## Oligodendrocyte-like versus astrocyte-like tumour cells sorted from the human IDH-mutant astrocytoma line LGG275 (1 to 304 of 1524)

IDH-mutant astrocytomas contain tumour cells in astrocyte-like, oligodendrocyte-like and progenitor-like states. In the patient-derived line LGG275, growth factors were withdrawn for five days, and the cells were then sorted into CD44-negative/GLAST-negative (oligodendrocyte-like) and CD44-positive/GLAST-positive (astrocyte-like) fractions. The two fractions were compared as whole-cell lysates, with the oligodendrocyte-like cells as the test group. The astrocyte-like state has been likened to quiescent adult neural stem cells and the oligodendrocyte-like state to activated ones, with NOTCH signalling implicated in the balance between them.

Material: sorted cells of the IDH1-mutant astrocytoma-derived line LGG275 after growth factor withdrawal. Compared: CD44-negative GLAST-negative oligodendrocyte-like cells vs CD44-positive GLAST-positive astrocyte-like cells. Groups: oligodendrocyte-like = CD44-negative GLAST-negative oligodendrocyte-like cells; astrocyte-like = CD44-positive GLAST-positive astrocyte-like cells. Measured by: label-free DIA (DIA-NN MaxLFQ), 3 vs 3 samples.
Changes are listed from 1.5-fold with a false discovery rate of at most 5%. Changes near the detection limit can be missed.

Of 5172 proteins tested, 813 were higher and 711 lower in “oligodendrocyte-like” than in “astrocyte-like”.

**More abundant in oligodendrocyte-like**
• ARFGEF3	6.3x, 3/3 agree
• FABP5	4.7x, 3/3 agree
• ELAVL4	4.3x, 3/3 agree
• TP53I11	4.1x, 3/3 agree
• NCOR2	3.9x, 3/3 agree
• SPINDOC	3.9x, 3/3 agree
• ID1	3.8x, 3/3 agree
• CYRIA	3.7x, 3/3 agree
• SOX8	3.7x, 3/3 agree
• USP3	3.6x, 3/3 agree
• CNTN1	3.6x, 3/3 agree
• TCF12	3.6x, 3/3 agree
• SPHKAP	3.5x, 3/3 agree
• CHD7	3.5x, 3/3 agree
• RBFOX2	3.4x, 3/3 agree
• PTMA	3.4x, 3/3 agree
• SOX6	3.3x, 3/3 agree
• MORC2	3.2x, 3/3 agree
• HIP1	3.2x, 3/3 agree
• RBPJ	3.2x, 3/3 agree
• GNAI1	3.1x, 3/3 agree
• CTTNBP2	3x, 3/3 agree
• VRK1	3x, 3/3 agree
• ZNF146	3x, 3/3 agree
• UGDH	3x, 3/3 agree
• ARHGEF2	2.9x, 3/3 agree
• TBPL1	2.9x, 3/3 agree
• ERCC5	2.9x, 3/3 agree
• HMGB3	2.8x, 3/3 agree
• HMGB2	2.8x, 3/3 agree
• ELAVL2	2.8x, 3/3 agree
• FAM76B	2.8x, 3/3 agree
• HNRNPAB	2.8x, 3/3 agree
• ELAVL3	2.8x, 3/3 agree
• PHLDA1	2.8x, 3/3 agree
• LRRN1	2.7x, 3/3 agree
• VEZF1	2.7x, 3/3 agree
• TPD52	2.7x, 3/3 agree
• SFSWAP	2.7x, 3/3 agree
• TRIO	2.7x, 3/3 agree
• PID1	2.7x, 3/3 agree
• ZEB1	2.7x, 3/3 agree
• SETMAR	2.6x, 3/3 agree
• FBXO38	2.6x, 2/2 agree
• CBX2	2.6x, 3/3 agree
• DEK	2.6x, 3/3 agree
• H1-6	2.6x, 3/3 agree
• TMA16	2.6x, 3/3 agree
• FEN1	2.6x, 3/3 agree
• PMP2	2.6x, 3/3 agree
• APBB2	2.6x, 3/3 agree
• H1-10	2.5x, 3/3 agree
• CDK6	2.5x, 3/3 agree
• HNRNPA0	2.5x, 3/3 agree
• KHDRBS3	2.5x, 3/3 agree
• FAM107B	2.5x, 3/3 agree
• RNASEH2B	2.5x, 3/3 agree
• CCNL1	2.5x, 2/2 agree
• ALKBH5	2.5x, 3/3 agree
• PCBP4	2.4x, 3/3 agree
• H1-5	2.4x, 3/3 agree
• CFAP57	2.4x, 3/3 agree
• SRSF6	2.4x, 3/3 agree
• KAT8	2.4x, 3/3 agree
• GMEB2	2.4x, 3/3 agree
• TOP1	2.4x, 3/3 agree
• EXOSC3	2.4x, 3/3 agree
• AFAP1	2.4x, 3/3 agree
• DCAF1	2.4x, 3/3 agree
• ILKAP	2.4x, 3/3 agree
• DNAJC9	2.4x, 3/3 agree
• WDR70	2.4x, 3/3 agree
• ZNF280C	2.3x, 3/3 agree
• PHIP	2.3x, 3/3 agree
• BRD1	2.3x, 3/3 agree
• FRG1	2.3x, 3/3 agree
• MCM3	2.3x, 3/3 agree
• DNMT1	2.3x, 3/3 agree
• ZNF276	2.3x, 3/3 agree
• FUBP1	2.3x, 3/3 agree
• SMARCC1	2.3x, 3/3 agree
• RNGTT	2.3x, 3/3 agree
• NOSIP	2.2x, 3/3 agree
• CGGBP1	2.2x, 3/3 agree
• NSMCE4A	2.2x, 3/3 agree
• FNBP4	2.2x, 3/3 agree
• GPATCH11	2.2x, 3/3 agree
• CD9	2.2x, 3/3 agree
• NSMCE3	2.2x, 3/3 agree
• DDX39A	2.2x, 3/3 agree
• BICRA	2.2x, 3/3 agree
• BUD23	2.2x, 3/3 agree
• TBL1XR1	2.2x, 3/3 agree
• MEST	2.2x, 3/3 agree
• TRMT5	2.2x, 3/3 agree
• DR1	2.2x, 3/3 agree
• NASP	2.2x, 3/3 agree
• PDCD4	2.2x, 3/3 agree
• MAZ	2.2x, 3/3 agree
• GATAD1	2.2x, 3/3 agree
• HMGB1	2.2x, 3/3 agree
• H2AC21	2.2x, 3/3 agree
• MDN1	2.2x, 3/3 agree
• MEX3A	2.2x, 3/3 agree

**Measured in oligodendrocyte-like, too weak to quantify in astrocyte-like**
• OLIG2	3/3 replicates
• DLL3	3/3 replicates
• H1-3	3/3 replicates
• ASCL1	3/3 replicates
• EIF2AK4	3/3 replicates
• ELMO1	3/3 replicates
• PCP4	3/3 replicates
• OLIG1	3/3 replicates
• RCOR2	3/3 replicates
• NR0B1	3/3 replicates
• HES6	3/3 replicates
• NEU4	3/3 replicates
• PROX1	3/3 replicates

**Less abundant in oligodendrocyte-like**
• CD44	23x, 2/2 agree
• GFAP	14x, 3/3 agree
• SLC4A4	11x, 3/3 agree
• APOE	11x, 3/3 agree
• BBOX1	8x, 2/2 agree
• EDNRB	7.8x, 2/2 agree
• VCL	7.5x, 3/3 agree
• SLC1A3	7x, 3/3 agree
• TDRD3	6.6x, 2/2 agree
• CLU	6.5x, 3/3 agree
• RTN1	6.2x, 3/3 agree
• CA2	6.1x, 3/3 agree
• PLPP3	5.8x, 3/3 agree
• GLUL	5.4x, 3/3 agree
• AHNAK	5.3x, 3/3 agree
• SPARC	5.3x, 3/3 agree
• TMT1B	5.2x, 3/3 agree
• PIPOX	5.1x, 3/3 agree
• CCDC85C	5.1x, 2/2 agree
• ADCYAP1R1	4.8x, 3/3 agree
• CNN3	4.8x, 3/3 agree
• GSN	4.8x, 3/3 agree
• GLUD1	4.8x, 3/3 agree
• GMPR	4.8x, 3/3 agree
• GAP43	4.7x, 3/3 agree
• ANXA2	4.7x, 3/3 agree
• PSAT1	4.6x, 3/3 agree
• ATP1B1	4.5x, 3/3 agree
• ENDOD1	4.3x, 3/3 agree
• AKAP12	4.3x, 2/2 agree
• PTN	4.3x, 3/3 agree
• SORBS1	4.3x, 3/3 agree
• SRGAP3	4.2x, 3/3 agree
• SYNM	4.2x, 3/3 agree
• SCD	4.2x, 3/3 agree
• PRKCB	4x, 3/3 agree
• HSPB1	4x, 3/3 agree
• SLC4A2	3.9x, 2/2 agree
• FGF1	3.9x, 2/2 agree
• LIMCH1	3.9x, 3/3 agree
• FABP7	3.9x, 3/3 agree
• TMEM38A	3.9x, 3/3 agree
• DCLK2	3.9x, 3/3 agree
• PEX10	3.9x, 3/3 agree
• OSBPL3	3.9x, 2/2 agree
• MYORG	3.9x, 2/2 agree
• NRCAM	3.7x, 2/2 agree
• PHYHIPL	3.7x, 3/3 agree
• TSC22D1	3.7x, 2/2 agree
• STON2	3.7x, 2/2 agree
• ATP1B2	3.6x, 3/3 agree
• MAP6	3.6x, 3/3 agree
• ADGRB1	3.6x, 3/3 agree
• HEPACAM	3.6x, 3/3 agree
• ITM2C	3.5x, 3/3 agree
• CDC42EP4	3.5x, 3/3 agree
• LRATD2	3.5x, 2/2 agree
• NRBP2	3.4x, 3/3 agree
• CXADR	3.4x, 3/3 agree
• KCTD12	3.4x, 2/2 agree
• HMGCS1	3.4x, 3/3 agree
• RAB6B	3.4x, 3/3 agree
• PEG10	3.4x, 3/3 agree
• SVIL	3.4x, 2/2 agree
• GRAMD4	3.4x, 3/3 agree
• PXMP4	3.3x, 3/3 agree
• BAIAP2	3.3x, 2/2 agree
• PLEC	3.3x, 3/3 agree
• HMOX1	3.3x, 2/2 agree
• NDRG4	3.3x, 2/2 agree
• REEP6	3.3x, 3/3 agree
• SPATS2L	3.3x, 3/3 agree
• EPHX1	3.2x, 3/3 agree
• MSMO1	3.2x, 3/3 agree
• BCL2	3.2x, 2/2 agree
• RASA4	3.2x, 3/3 agree
• SIAE	3.2x, 3/3 agree
• NUDT4	3.2x, 3/3 agree
• ECI2	3.1x, 3/3 agree
• PRXL2B	3.1x, 2/2 agree
• PREX1	3.1x, 3/3 agree
• PALMD	3.1x, 2/2 agree
• GNB5	3.1x, 2/2 agree
• FDFT1	3.1x, 3/3 agree
• KLHL25	3x, 3/3 agree
• ABCD3	3x, 3/3 agree
• FRMD5	3x, 3/3 agree
• NOS1AP	3x, 3/3 agree
• CPLX1	3x, 2/2 agree
• ARHGEF10L	3x, 2/2 agree
• OPHN1	3x, 3/3 agree
• PDIA5	3x, 3/3 agree
• GNAO1	3x, 3/3 agree
• PODXL	3x, 3/3 agree
• AHCYL1	3x, 3/3 agree
• ITM2B	3x, 3/3 agree
• MT2A/MT1G/MT1X	3x, 3/3 agree
• FOLH1	2.9x, 3/3 agree
• PLS3	2.9x, 3/3 agree
• FLNA	2.9x, 3/3 agree
• EEPD1	2.9x, 3/3 agree
• SNX24	2.9x, 2/2 agree
• AMPH	2.9x, 3/3 agree
• SNX18	2.8x, 3/3 agree
• LRIG1	2.8x, 3/3 agree

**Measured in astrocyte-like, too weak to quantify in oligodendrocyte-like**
• AQP4	3/3 replicates
• TMEM163	3/3 replicates
• S100A10	3/3 replicates
• C1orf226	3/3 replicates
• ACSBG1	3/3 replicates
• STOM	3/3 replicates
• DENND2A	3/3 replicates
• DAG1	3/3 replicates
• GDPD2	3/3 replicates
• FGD4	3/3 replicates
• ADAM9	3/3 replicates
• SLC2A10	3/3 replicates
• VEPH1	3/3 replicates
• BMPR1B	3/3 replicates
• PLCD3	3/3 replicates
• VCAN	3/3 replicates
• GRIA1	3/3 replicates
• SIL1	3/3 replicates
• JCAD	3/3 replicates
• JAG1	3/3 replicates
• CDO1	3/3 replicates
• PLD2	3/3 replicates
• PLEKHB1	3/3 replicates
• PIEZO1	3/3 replicates
• ME3	3/3 replicates
• MID1	3/3 replicates
• CAPS	3/3 replicates
• MTHFR	3/3 replicates
• CPNE5	3/3 replicates
• PLTP	3/3 replicates
• EFR3B	3/3 replicates
• EFHD1	3/3 replicates
• S1PR1	3/3 replicates
• TNIK	3/3 replicates
• CRB2	3/3 replicates
• KCNN3	3/3 replicates
• PTPRE	3/3 replicates
• MEGF9	3/3 replicates
• RND2	3/3 replicates
• DISP2	3/3 replicates
• CAMK2A	3/3 replicates
• MEGF8	3/3 replicates
• CHST7	3/3 replicates
• TTYH2	3/3 replicates
• GABBR2	3/3 replicates
• SAPCD2	3/3 replicates
• TBC1D10A	3/3 replicates
• IRS2	3/3 replicates
• P4HTM	3/3 replicates
• TMOD1	3/3 replicates
• ARHGEF26	3/3 replicates
• TACC1	3/3 replicates
• PFKFB3	3/3 replicates
• SLC67A1	3/3 replicates
• PNMA1	3/3 replicates
• RIPK2	3/3 replicates
• DTWD2	3/3 replicates
• ABHD3	3/3 replicates
• SEMA5A	3/3 replicates
• TTC21B	3/3 replicates
• WWC1	3/3 replicates
• AGRN	3/3 replicates
• VPS13D	3/3 replicates
• MIEF1	3/3 replicates
• FZD3	3/3 replicates
• SREBF2	3/3 replicates
• SAMD9L	3/3 replicates
• ARAP2	3/3 replicates
• ARHGAP18	3/3 replicates
• PARP14	3/3 replicates
• CBARP	3/3 replicates
• NAV1	3/3 replicates
• XPR1	3/3 replicates
• ITGB5	3/3 replicates
• SEMA6A	3/3 replicates
• AGFG2	3/3 replicates
• URGCP	3/3 replicates
• SEMA6D	3/3 replicates
• TANGO6	3/3 replicates
• TUBGCP6	3/3 replicates
• CACNA2D2	3/3 replicates
• TDRD7	3/3 replicates

The oligodendrocyte-like fraction carries OLIG1, OLIG2, ASCL1, SOX6, SOX8, HES6 and the NOTCH-inhibitory ligand DLL3, none of which was detected in the astrocyte-like fraction except the SOX factors at lower levels. The astrocyte-like cells show much higher CD44, GFAP, APOE, GLAST, glutamine synthetase, clusterin and SPARC, and aquaporin-4 was detected only in them. Histones as a group run higher in the oligodendrocyte-like cells, which are smaller and more proliferative, so part of that nuclear shift may reflect cell size rather than specific regulation.